**Neurospora crassa GTPase FZO1 (uvs-5) [Q7RXS3]**

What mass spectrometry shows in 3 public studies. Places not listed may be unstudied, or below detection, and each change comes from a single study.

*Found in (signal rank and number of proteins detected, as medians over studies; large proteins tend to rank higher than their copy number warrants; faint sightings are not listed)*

cultured cells: #1300 of 3200 (2 studies, 1200 to 1300)
mycelium: #1700 of 3600 (1 study)
conidia: #1900 of 3600 (1 study)